# Small ribosomal subunit protein uS13 (rpsM) in Pseudomonas aeruginosa [Q9HWF7]

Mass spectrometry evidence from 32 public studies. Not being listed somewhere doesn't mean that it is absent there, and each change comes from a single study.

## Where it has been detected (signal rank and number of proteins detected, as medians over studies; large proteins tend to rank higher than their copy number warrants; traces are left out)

- cultured cells (Pseudomonas aeruginosa with Pseudomonas phage phiKZ); no. 22 of 3000 (2 studies, 9 to 35)
- intracellular in epithelial cells (Pseudomonas aeruginosa with Homo sapiens); no. 77 of 4200 (1 study)
- cultured cells; no. 94 of 2400 (23 studies, middle half 64 to 120)
- cultured cells (Pseudomonas aeruginosa with Pseudomonas phage WCHPA-P1); no. 160 of 3400 (1 study)

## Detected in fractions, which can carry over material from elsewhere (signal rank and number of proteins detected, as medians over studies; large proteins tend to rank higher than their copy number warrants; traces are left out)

- cultured cells, soluble fraction; no. 18 of 2200 (1 study)
- cultured cells, extracellular vesicles; no. 23 of 1500 (2 studies, 8 to 38)
- cultured cells, membranes; no. 40 of 3600 (1 study)
- cultured cells, polyphosphate granule-enriched pellet; no. 80 of 720 (1 study)
- cultured cells, culture medium; no. 93 of 440 (1 study)
- cultured cells, cell surface; no. 160 of 930 (1 study)

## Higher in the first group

- nutrient-replete growth vs 48 h nitrogen starvation — Pseudomonas aeruginosa UCBPP-PA14 cells in MOPS minimal medium — 3.9x (n=4)

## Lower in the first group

- 6 h vs 1 h of growth — Pseudomonas aeruginosa PA14 liquid cultures — 3x (n=4)
- 10 h vs 1 h of growth — Pseudomonas aeruginosa PA14 liquid cultures — 3.2x (n=4)